Title: Drosophila melanogaster imd (Protein immune deficiency)

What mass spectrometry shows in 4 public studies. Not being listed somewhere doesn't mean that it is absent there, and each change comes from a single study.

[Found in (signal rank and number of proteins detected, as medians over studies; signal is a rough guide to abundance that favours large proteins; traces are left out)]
S2R+ cells: no. 1700 of 4200 (1 study)
testis: no. 3100 of 5700 (1 study)

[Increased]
P. entomophila infection (6 h) vs uninfected [dissected guts of adult male Drosophila melanogaster]: 1.7-fold (n=5)
P. entomophila infection (16 h) vs uninfected [dissected guts of adult male Drosophila melanogaster]: 1.8-fold (n=5)

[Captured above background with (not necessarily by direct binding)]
cytosolic V5-TurboID vs lacZ without TurboID [NeutrAvidin pull-downs of biotinylated proteins from fat body of Drosophila melanogaster larvae 6 h after wing imaginal disc ablation]: quantified only in cytosolic V5-TurboID (n=3)
cytosolic V5-TurboID vs lacZ without TurboID [NeutrAvidin pull-downs of biotinylated proteins from fat body of non-ablated Drosophila melanogaster larvae, sampled at the 0 h time point]: 9.2-fold (n=3)